== Cavia porcellus ITIH3 (Uncharacterized protein) [A0A286XAX7] ==

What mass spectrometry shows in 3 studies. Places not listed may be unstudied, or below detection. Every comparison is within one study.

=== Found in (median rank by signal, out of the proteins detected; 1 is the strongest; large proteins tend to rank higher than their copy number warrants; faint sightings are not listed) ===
• choroid | no. 480 of 6700 (1 study)
• sclera | no. 810 of 6100 (1 study)
• cochlea | no. 760 of 1300 (1 study)

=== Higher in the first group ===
• aortic constriction plus isoproterenol heart failure vs sham control — left ventricle free wall of guinea pig hearts — 1.9× (n=4)